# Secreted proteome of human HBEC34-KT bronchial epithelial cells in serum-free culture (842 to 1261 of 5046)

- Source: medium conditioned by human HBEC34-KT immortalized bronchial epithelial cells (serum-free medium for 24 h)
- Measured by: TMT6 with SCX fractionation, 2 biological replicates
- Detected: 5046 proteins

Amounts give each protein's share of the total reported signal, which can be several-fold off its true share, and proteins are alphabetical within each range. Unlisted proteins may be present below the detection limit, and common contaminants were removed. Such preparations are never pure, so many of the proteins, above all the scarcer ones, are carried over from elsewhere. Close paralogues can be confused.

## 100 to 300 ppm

| Gene name | Name |
| --- | --- |
| ABCF1 | ATP-binding cassette sub-family F member 1 |
| ABRAXAS2 | BRISC complex subunit Abraxas 2 |
| ACAA2 | 3-ketoacyl-CoA thiolase, mitochondrial |
| ACAT2 | Acetyl-CoA acetyltransferase, cytosolic |
| ACIN1 | E7EQT4_HUMAN Apoptotic chromatin condensation inducer in the nucleus |
| ACTL6A | Actin-like protein 6A |
| ADA | Adenosine deaminase |
| ADAM15 | Disintegrin and metalloproteinase domain-containing protein 15 |
| ADAMTS1 | A disintegrin and metalloproteinase with thrombospondin motifs 1 |
| ADAR | Double-stranded RNA-specific adenosine deaminase |
| ADRM1 | Proteasomal ubiquitin receptor ADRM1 |
| ADSL | Adenylosuccinate lyase |
| AFG3L2 | Mitochondrial inner membrane m-AAA protease component AFG3L2 |
| AHSA1 | Activator of 90 kDa heat shock protein ATPase homolog 1 |
| AKR7A2 | Aflatoxin B1 aldehyde reductase member 2 |
| ALDH16A1 | Aldehyde dehydrogenase family 16 member A1 |
| ALDH1A1 | Aldehyde dehydrogenase 1A1 |
| ALDH1B1 | Aldehyde dehydrogenase X, mitochondrial |
| ALDH2 | Aldehyde dehydrogenase, mitochondrial |
| ALDOC | Fructose-bisphosphate aldolase C |
| AMPD2 | AMP deaminase 2 |
| ANP32B | Acidic leucine-rich nuclear phosphoprotein 32 family member B |
| AP1B1 | AP-1 complex subunit beta-1 |
| AP1M1 | AP-1 complex subunit mu-1 |
| AP2M1 | AP-2 complex subunit mu |
| ARHGAP35 | Rho GTPase-activating protein 35 |
| ARHGEF11 | Rho guanine nucleotide exchange factor 11 |
| ARPC5 | Actin-related protein 2/3 complex subunit 5 |
| ASAH1 | Acid ceramidase |
| ATIC | Bifunctional purine biosynthesis protein ATIC |
| ATP5F1B | ATP synthase F(1) complex subunit beta, mitochondrial |
| ATP5PD | ATP synthase peripheral stalk subunit d, mitochondrial |
| ATP6V1C1 | V-type proton ATPase subunit C 1 |
| ATP6V1E1 | V-type proton ATPase subunit E 1 |
| ATXN2L | Ataxin-2-like protein |
| BCAP31 | B-cell receptor-associated protein 31 |
| BCCIP | BRCA2 and CDKN1A-interacting protein |
| BLMH | Bleomycin hydrolase |
| BLVRA | Biliverdin reductase A |
| BROX | BRO1 domain-containing protein BROX |
| BSG | Basigin |
| BTF3 | Transcription factor BTF3 |
| C4A | Complement C4-A |
| CALM1 | CALM_HUMAN Calmodulin |
| CAPN2 | Calpain-2 catalytic subunit |
| CAPRIN1 | Caprin-1 |
| CAPZA1 | F-actin-capping protein subunit alpha-1 |
| CAT | Catalase |
| CBS | Cystathionine beta-synthase |
| CCAR1 | Cell division cycle and apoptosis regulator protein 1 |
| CD2AP | CD2-associated protein |
| CD2BP2 | CD2 antigen cytoplasmic tail-binding protein 2 |
| CD59 | CD59 glycoprotein |
| CDC42 | Cell division control protein 42 homolog |
| CDK1 | Cyclin-dependent kinase 1 |
| CDV3 | Protein CDV3 homolog |
| CEL | Bile salt-activated lipase |
| CEP170 | Centrosomal protein of 170 kDa |
| CHMP1B | Charged multivesicular body protein 1b |
| CHMP2B | Charged multivesicular body protein 2b |
| CHMP3 | Charged multivesicular body protein 3 |
| CHMP4B | Charged multivesicular body protein 4b |
| CHORDC1 | Cysteine and histidine-rich domain-containing protein 1 |
| CIAPIN1 | Anamorsin |
| CIRBP | Cold-inducible RNA-binding protein |
| CLCA2 | Calcium-activated chloride channel regulator 2 |
| CLIC4 | Chloride intracellular channel protein 4 |
| CLSTN2 | Calsyntenin-2 |
| CNP | 2',3'-cyclic-nucleotide 3'-phosphodiesterase |
| COL1A2 | Collagen alpha-2(I) chain |
| COL22A1 | Collagen alpha-1(XXII) chain |
| COLGALT1 | Procollagen galactosyltransferase 1 |
| COPS3 | COP9 signalosome complex subunit 3 |
| CORO1A | Coronin-1A |
| CORO1B | Coronin-1B |
| COX7C | Cytochrome c oxidase subunit 7C, mitochondrial |
| CPSF6 | Cleavage and polyadenylation specificity factor subunit 6 |
| CRK | Adapter molecule crk |
| CS | Citrate synthase, mitochondrial |
| CSRP1 | Cysteine and glycine-rich protein 1 |
| CSTB | Cystatin-B |
| CSTF3 | Cleavage stimulation factor subunit 3 |
| CTNNA2 | Catenin alpha-2 |
| CTNNBL1 | Beta-catenin-like protein 1 |
| CUL2 | Cullin-2 |
| CUL3 | Cullin-3 |
| CYRIB | CYFIP-related Rac1 interactor B |
| DBNL | Drebrin-like protein |
| DCTN3 | Dynactin subunit 3 |
| DDAH1 | N(G),N(G)-dimethylarginine dimethylaminohydrolase 1 |
| DDOST | Dolichyl-diphosphooligosaccharide--protein glycosyltransferase 48 kDa subunit |
| DDX18 | ATP-dependent RNA helicase DDX18 |
| DDX21 | Nucleolar RNA helicase 2 |
| DDX3X | ATP-dependent RNA helicase DDX3X |
| DDX42 | ATP-dependent RNA helicase DDX42 |
| DDX5 | Probable ATP-dependent RNA helicase DDX5 |
| DEK | Protein DEK |
| DKC1 | H/ACA ribonucleoprotein complex subunit DKC1 |
| DLD | Dihydrolipoyl dehydrogenase, mitochondrial |
| DLG1 | Disks large homolog 1 |
| DLST | Dihydrolipoyllysine-residue succinyltransferase component of 2-oxoglutarate dehydrogenase complex, mitochondrial |
| DNAJB11 | DnaJ homolog subfamily B member 11 |
| DNAJC3 | DnaJ homolog subfamily C member 3 |
| DNAJC8 | DnaJ homolog subfamily C member 8 |
| DNM1L | Dynamin-1-like protein |
| DOCK7 | Dedicator of cytokinesis protein 7 |
| DPP7 | Dipeptidyl peptidase 2 |
| DPP9 | Dipeptidyl peptidase 9 |
| DPYSL4 | Dihydropyrimidinase-related protein 4 |
| DSC2 | Desmocollin-2 |
| DYNC1LI2 | Cytoplasmic dynein 1 light intermediate chain 2 |
| ECPAS | Proteasome adapter and scaffold protein ECM29 |
| EEF1A1 | Elongation factor 1-alpha 1 |
| EGFR | Epidermal growth factor receptor |
| EIF2A | Eukaryotic translation initiation factor 2A |
| EIF3J | Eukaryotic translation initiation factor 3 subunit J |
| EML2 | Echinoderm microtubule-associated protein-like 2 |
| EML4 | Echinoderm microtubule-associated protein-like 4 |
| EPB41 | Protein 4.1 |
| EPB41L3 | Band 4.1-like protein 3 |
| EPHB2 | Ephrin type-B receptor 2 |
| EPN1 | Epsin-1 |
| EPS15L1 | Epidermal growth factor receptor substrate 15-like 1 |
| EPS8L2 | Epidermal growth factor receptor kinase substrate 8-like protein 2 |
| ESYT1 | Extended synaptotagmin-1 |
| ETF1 | Eukaryotic peptide chain release factor subunit 1 |
| F11R | Junctional adhesion molecule A |
| FARSB | Phenylalanine--tRNA ligase beta subunit |
| FEN1 | Flap endonuclease 1 |
| FERMT2 | Fermitin family homolog 2 |
| FKBP1A | Peptidyl-prolyl cis-trans isomerase FKBP1A |
| FKBP9 | Peptidyl-prolyl cis-trans isomerase FKBP9 |
| FLII | Protein flightless-1 homolog |
| FTH1 | Ferritin heavy chain |
| FTL | Ferritin light chain |
| FTO | Alpha-ketoglutarate-dependent dioxygenase FTO |
| FUBP3 | Far upstream element-binding protein 3 |
| FXR1 | RNA-binding protein FXR1 |
| G3BP1 | Ras GTPase-activating protein-binding protein 1 |
| G3BP2 | Ras GTPase-activating protein-binding protein 2 |
| GALNT7 | N-acetylgalactosaminyltransferase 7 |
| GCC2 | GRIP and coiled-coil domain-containing protein 2 |
| GGCT | Gamma-glutamylcyclotransferase |
| GIGYF2 | GRB10-interacting GYF protein 2 |
| GLO1 | Lactoylglutathione lyase |
| GLOD4 | Glyoxalase domain-containing protein 4 |
| GLUL | Glutamine synthetase |
| GNAI2 | Guanine nucleotide-binding protein G(i) subunit alpha-2 |
| GNS | N-acetylglucosamine-6-sulfatase |
| GPC3 | Glypican-3 |
| GPHN | Gephyrin |
| GPNMB | Transmembrane glycoprotein NMB |
| GPS1 | COP9 signalosome complex subunit 1 |
| GRB2 | Growth factor receptor-bound protein 2 |
| GRIPAP1 | GRIP1-associated protein 1 |
| GSTM3 | Glutathione S-transferase Mu 3 |
| HAT1 | Histone acetyltransferase type B catalytic subunit |
| HNRNPA0 | Heterogeneous nuclear ribonucleoprotein A0 |
| HNRNPA3 | Heterogeneous nuclear ribonucleoprotein A3 |
| HNRNPDL | Heterogeneous nuclear ribonucleoprotein D-like |
| HNRNPF | Heterogeneous nuclear ribonucleoprotein F |
| HP1BP3 | Heterochromatin protein 1-binding protein 3 |
| HSD17B4 | Peroxisomal multifunctional enzyme type 2 |
| HSPA13 | Heat shock 70 kDa protein 13 |
| HSPA4L | Heat shock 70 kDa protein 4L |
| HSPB1 | Heat shock protein beta-1 |
| HSPE1 | 10 kDa heat shock protein, mitochondrial |
| IARS1 | Isoleucine--tRNA ligase, cytoplasmic |
| IARS2 | Isoleucine--tRNA ligase, mitochondrial |
| IDH2 | Isocitrate dehydrogenase [NADP], mitochondrial |
| IGF2BP3 | Insulin-like growth factor 2 mRNA-binding protein 3 |
| IGFBPL1 | Insulin-like growth factor-binding protein-like 1 |
| IL1RN | Interleukin-1 receptor antagonist protein |
| IMPA1 | Inositol monophosphatase 1 |
| IMUP | Immortalization up-regulated protein |
| INPPL1 | Phosphatidylinositol 3,4,5-trisphosphate 5-phosphatase 2 |
| IPO9 | Importin-9 |
| ISYNA1 | Inositol-3-phosphate synthase 1 |
| ITGA6 | Integrin alpha-6 |
| ITM2B | Integral membrane protein 2B |
| ITSN1 | Intersectin-1 |
| IVL | Involucrin |
| JUP | Junction plakoglobin |
| KHDRBS1 | KH domain-containing, RNA-binding, signal transduction-associated protein 1 |
| KIF14 | Kinesin-like protein KIF14 |
| KIF1A | Kinesin-like protein KIF1A |
| KIF21A | Kinesin-like protein KIF21A |
| KIF4A | Chromosome-associated kinesin KIF4A |
| KIF5A | Kinesin heavy chain isoform 5A |
| KIF5C | Kinesin heavy chain isoform 5C |
| LAMP1 | Lysosome-associated membrane glycoprotein 1 |
| LARP1 | La-related protein 1 |
| LETM1 | Mitochondrial proton/calcium exchanger protein |
| LONP1 | Lon protease homolog, mitochondrial |
| LRBA | F5H1X8_HUMAN Lipopolysaccharide-responsive and beige-like anchor protein |
| LRP1 | Prolow-density lipoprotein receptor-related protein 1 |
| LRRC47 | Leucine-rich repeat-containing protein 47 |
| LUC7L2 | Putative RNA-binding protein Luc7-like 2 |
| MACROH2A1 | Core histone macro-H2A.1 |
| MACROH2A2 | Core histone macro-H2A.2 |
| MAN2B1 | Lysosomal alpha-mannosidase |
| MAP1A | Microtubule-associated protein 1A |
| MAPK1 | Mitogen-activated protein kinase 1 |
| MATN2 | Matrilin-2 |
| MATR3 | Matrin-3 |
| MCM3 | DNA replication licensing factor MCM3 |
| MCM5 | DNA replication licensing factor MCM5 |
| MESD | LRP chaperone MESD |
| MFGE8 | F5H7N9_HUMAN Lactadherin short form |
| MFGE8 | Lactadherin |
| MKI67 | Proliferation marker protein Ki-67 |
| MSH2 | DNA mismatch repair protein Msh2 |
| MSH6 | DNA mismatch repair protein Msh6 |
| MTA2 | Metastasis-associated protein MTA2 |
| MTAP | S-methyl-5'-thioadenosine phosphorylase |
| MTPN | Myotrophin |
| MTREX | Exosome RNA helicase MTR4 |
| MXRA5 | Matrix-remodeling-associated protein 5 |
| MYDGF | Myeloid-derived growth factor |
| MYO1D | Unconventional myosin-Id |
| MYO6 | Unconventional myosin-VI |
| NAP1L1 | Nucleosome assembly protein 1-like 1 |
| NECTIN1 | Nectin-1 |
| NELL2 | Protein kinase C-binding protein NELL2 |
| NIPBL | Nipped-B-like protein |
| NMT1 | Glycylpeptide N-tetradecanoyltransferase 1 |
| NPLOC4 | Nuclear protein localization protein 4 homolog |
| NPTX1 | Neuronal pentraxin-1 |
| NSFL1C | NSFL1 cofactor p47 |
| NSUN2 | RNA cytosine C(5)-methyltransferase NSUN2 |
| NT5E | 5'-nucleotidase |
| NUDT5 | ADP-sugar pyrophosphatase |
| NUP98 | Nuclear pore complex protein Nup98-Nup96 |
| OAF | Out at first protein homolog |
| OGA | Protein O-GlcNAcase |
| OGDH | 2-oxoglutarate dehydrogenase complex component E1 |
| OPA1 | Dynamin-like GTPase OPA1, mitochondrial |
| OPTN | Optineurin |
| OTUB1 | Ubiquitin thioesterase OTUB1 |
| OXCT1 | Succinyl-CoA:3-ketoacid coenzyme A transferase 1, mitochondrial |
| P4HA1 | Prolyl 4-hydroxylase subunit alpha-1 |
| P4HA2 | Prolyl 4-hydroxylase subunit alpha-2 |
| PAK1 | Serine/threonine-protein kinase PAK 1 |
| PALLD | Palladin |
| PALM2AKAP2 | PALM2-AKAP2 fusion protein |
| PCMT1 | Protein-L-isoaspartate(D-aspartate) O-methyltransferase |
| PCYOX1 | Prenylcysteine oxidase 1 |
| PDCD11 | Protein RRP5 homolog |
| PDS5A | Sister chromatid cohesion protein PDS5 homolog A |
| PDS5B | Sister chromatid cohesion protein PDS5 homolog B |
| PDXK | Pyridoxal kinase |
| PEBP1 | Phosphatidylethanolamine-binding protein 1 |
| PFKL | ATP-dependent 6-phosphofructokinase, liver type |
| PGAM5 | Serine/threonine-protein phosphatase PGAM5, mitochondrial |
| PHB1 | Prohibitin 1 |
| PITPNA | Phosphatidylinositol transfer protein alpha isoform |
| PLAA | Phospholipase A-2-activating protein |
| PLCB3 | 1-phosphatidylinositol 4,5-bisphosphate phosphodiesterase beta-3 |
| PLCB4 | 1-phosphatidylinositol 4,5-bisphosphate phosphodiesterase beta-4 |
| PNP | Purine nucleoside phosphorylase |
| POLR2A | DNA-directed RNA polymerase II subunit RPB1 |
| POSTN | Periostin |
| PPAT | Amidophosphoribosyltransferase |
| PPIC | Peptidyl-prolyl cis-trans isomerase C |
| PPM1G | Protein phosphatase 1G |
| PPP1R7 | Protein phosphatase 1 regulatory subunit 7 |
| PPP2R5D | Serine/threonine-protein phosphatase 2A 56 kDa regulatory subunit delta isoform |
| PRDX5 | Peroxiredoxin-5, mitochondrial |
| PRKACB | cAMP-dependent protein kinase catalytic subunit beta |
| PRKAR2A | cAMP-dependent protein kinase type II-alpha regulatory subunit |
| PRPF19 | Pre-mRNA-processing factor 19 |
| PRPF6 | Pre-mRNA-processing factor 6 |
| PSAT1 | Phosphoserine aminotransferase |
| PSMA6 | Proteasome subunit alpha type-6 |
| PSMB1 | Proteasome subunit beta type-1 |
| PSMB2 | Proteasome subunit beta type-2 |
| PSMB5 | Proteasome subunit beta type-5 |
| PSMB7 | Proteasome subunit beta type-7 |
| PSMC4 | 26S proteasome regulatory subunit 6B |
| PSMC5 | 26S proteasome regulatory subunit 8 |
| PSMD4 | 26S proteasome non-ATPase regulatory subunit 4 |
| PSPC1 | Paraspeckle component 1 |
| PTBP1 | Polypyrimidine tract-binding protein 1 |
| PTMS | Parathymosin |
| PTPRZ1 | Receptor-type tyrosine-protein phosphatase zeta |
| PVR | Poliovirus receptor |
| RAB11B | Ras-related protein Rab-11B |
| RAB3GAP2 | Rab3 GTPase-activating protein non-catalytic subunit |
| RAB5C | Ras-related protein Rab-5C |
| RAB7A | Ras-related protein Rab-7a |
| RAB8A | Ras-related protein Rab-8A |
| RABGAP1 | Rab GTPase-activating protein 1 |
| RABGGTA | Geranylgeranyl transferase type-2 subunit alpha |
| RABL6 | Rab-like protein 6 |
| RAC1 | Ras-related C3 botulinum toxin substrate 1 |
| RACGAP1 | Rac GTPase-activating protein 1 |
| RAN | GTP-binding nuclear protein Ran |
| RANBP1 | Ran-specific GTPase-activating protein |
| RANGAP1 | Ran GTPase-activating protein 1 |
| RBBP4 | Histone-binding protein RBBP4 |
| RBM12 | RNA-binding protein 12 |
| RBM14 | RNA-binding protein 14 |
| RBM25 | RNA-binding protein 25 |
| RBP1 | Retinol-binding protein 1 |
| RBP3 | Retinol-binding protein 3 |
| RHEB | GTP-binding protein Rheb |
| RHOA | Transforming protein RhoA |
| RNMT | mRNA cap guanine-N(7) methyltransferase |
| RO60 | RNA-binding protein RO60 |
| ROBO1 | Roundabout homolog 1 |
| ROCK1 | Rho-associated protein kinase 1 |
| RPL10 | Large ribosomal subunit protein uL16 |
| RPL12 | Large ribosomal subunit protein uL11 |
| RPL13A | Large ribosomal subunit protein uL13 |
| RPL15 | Large ribosomal subunit protein eL15 |
| RPL18 | Large ribosomal subunit protein eL18 |
| RPL18A | Large ribosomal subunit protein eL20 |
| RPL19 | Large ribosomal subunit protein eL19 |
| RPL28 | Large ribosomal subunit protein eL28 |
| RPL6 | Large ribosomal subunit protein eL6 |
| RPL8 | Large ribosomal subunit protein uL2 |
| RPS11 | Small ribosomal subunit protein uS17 |
| RPS13 | Small ribosomal subunit protein uS15 |
| RPS16 | Small ribosomal subunit protein uS9 |
| RPS21 | Small ribosomal subunit protein eS21 |
| RPS7 | Small ribosomal subunit protein eS7 |
| RPS8 | Small ribosomal subunit protein eS8 |
| RRM1 | Ribonucleoside-diphosphate reductase large subunit |
| RUVBL1 | RuvB-like 1 |
| SAE1 | SUMO-activating enzyme subunit 1 |
| SAFB2 | Scaffold attachment factor B2 |
| SARNP | SAP domain-containing ribonucleoprotein |
| SCAF11 | Protein SCAF11 |
| SCFD1 | Sec1 family domain-containing protein 1 |
| SCG2 | Secretogranin-2 |
| SCGN | Secretagogin |
| SCRN1 | Secernin-1 |
| SDCBP | Syntenin-1 |
| SDHA | Succinate dehydrogenase [ubiquinone] flavoprotein subunit, mitochondrial |
| SDK2 | Protein sidekick-2 |
| SEC23A | Protein transport protein Sec23A |
| SEMA3C | Semaphorin-3C |
| SEPSECS | O-phosphoseryl-tRNA(Sec) selenium transferase |
| SERPINI1 | Neuroserpin |
| SET | Protein SET |
| SF1 | Splicing factor 1 |
| SGTA | Small glutamine-rich tetratricopeptide repeat-containing protein alpha |
| SH3BGRL3 | SH3 domain-binding glutamic acid-rich-like protein 3 |
| SKP1 | S-phase kinase-associated protein 1 |
| SLBP | Histone RNA hairpin-binding protein |
| SLC25A24 | Mitochondrial adenyl nucleotide antiporter SLC25A24 |
| SLC25A3 | Solute carrier family 25 member 3 |
| SLTM | SAFB-like transcription modulator |
| SMAP | Small acidic protein |
| SMARCA5 | SWI/SNF-related matrix-associated actin-dependent regulator of chromatin subfamily A member 5 |
| SMCHD1 | Structural maintenance of chromosomes flexible hinge domain-containing protein 1 |
| SNCA | Alpha-synuclein |
| SNRPA | U1 small nuclear ribonucleoprotein A |
| SNRPA1 | U2 small nuclear ribonucleoprotein A' |
| SNX1 | Sorting nexin-1 |
| SORD | Sorbitol dehydrogenase |
| SPECC1L | Cytospin-A |
| SPOCK2 | Testican-2 |
| SRP68 | Signal recognition particle subunit SRP68 |
| SRP72 | Signal recognition particle subunit SRP72 |
| SRSF3 | Serine/arginine-rich splicing factor 3 |
| SRSF4 | Serine/arginine-rich splicing factor 4 |
| SRSF6 | Serine/arginine-rich splicing factor 6 |
| SRSF7 | Serine/arginine-rich splicing factor 7 |
| STAG2 | Cohesin subunit SA-2 |
| STAMBP | STAM-binding protein |
| STC1 | Stanniocalcin-1 |
| STRAP | Serine-threonine kinase receptor-associated protein |
| STXBP2 | Syntaxin-binding protein 2 |
| SUB1 | Activated RNA polymerase II transcriptional coactivator p15 |
| SUPT6H | Transcription elongation factor SPT6 |
| TAF15 | TATA-binding protein-associated factor 2N |
| TBC1D15 | TBC1 domain family member 15 |
| TBCB | Tubulin-folding cofactor B |
| TGOLN2 | Trans-Golgi network integral membrane protein 2 |
| THUMPD1 | THUMP domain-containing protein 1 |
| TJP1 | Tight junction protein 1 |
| TJP2 | Tight junction protein 2 |
| TKFC | Triokinase/FMN cyclase |
| TMPO | Lamina-associated polypeptide 2, isoform alpha |
| TNFRSF12A | Tumor necrosis factor receptor superfamily member 12A |
| TOR1AIP1 | Torsin-1A-interacting protein 1 |
| TRIM29 | Tripartite motif-containing protein 29 |
| TRIP10 | Cdc42-interacting protein 4 |
| TSNAX | Translin-associated protein X |
| TWF1 | Twinfilin-1 |
| UAP1 | UDP-N-acetylhexosamine pyrophosphorylase |
| UBAP2L | Ubiquitin-associated protein 2-like |
| UBE2O | (E3-independent) E2 ubiquitin-conjugating enzyme |
| UBLCP1 | Ubiquitin-like domain-containing CTD phosphatase 1 |
| UCHL3 | Ubiquitin carboxyl-terminal hydrolase isozyme L3 |
| UFD1 | Ubiquitin recognition factor in ER-associated degradation protein 1 |
| UGDH | UDP-glucose 6-dehydrogenase |
| UNC45A | Protein unc-45 homolog A |
| USP15 | Ubiquitin carboxyl-terminal hydrolase 15 |
| VAPA | Vesicle-associated membrane protein-associated protein A |
| VCAN | Versican core protein |
| VEGFC | Vascular endothelial growth factor C |
| VPS4B | Vacuolar protein sorting-associated protein 4B |
| WASF2 | Actin-binding protein WASF2 |
| WASL | Actin nucleation-promoting factor WASL |
| WDHD1 | WD repeat and HMG-box DNA-binding protein 1 |
| WNK1 | Serine/threonine-protein kinase WNK1 |
| XPNPEP1 | Xaa-Pro aminopeptidase 1 |
| XPO5 | Exportin-5 |
| XPO7 | Exportin-7 |
| XRN2 | 5'-3' exoribonuclease 2 |
| YKT6 | Synaptobrevin homolog YKT6 |
| YLPM1 | YLP motif-containing protein 1 |
| YTHDF3 | YTH domain-containing family protein 3 |
| YWHAH | 14-3-3 protein eta |
| ZC3HAV1 | Zinc finger CCCH-type antiviral protein 1 |
| ZMPSTE24 | CAAX prenyl protease 1 homolog |
| ZMYM2 | Zinc finger MYM-type protein 2 |
| ZRANB2 | Zinc finger Ran-binding domain-containing protein 2 |